Zea mays ZEAMMB73_Zm00001d006309 (UTP--glucose-1-phosphate uridylyltransferase)

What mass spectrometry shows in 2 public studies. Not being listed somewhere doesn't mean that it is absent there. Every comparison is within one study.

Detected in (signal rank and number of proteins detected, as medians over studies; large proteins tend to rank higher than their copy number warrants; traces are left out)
• callus  no. 280 of 1400 (1 study)
• embryo  no. 370 of 1700 (1 study)

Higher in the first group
• mature embryo vs immature embryo, in mature zygotic embryos of maize Tuxpeño VS-535 vs immature zygotic embryos of maize Tuxpeño VS-535: 1.8-fold (n=3)
• Herbaspirillum seropedicae HRC54 inoculation vs uninoculated, in roots of maize seedlings (var. Dekalb 7815) grown in CaCl2 solution: 1.9-fold (n=3)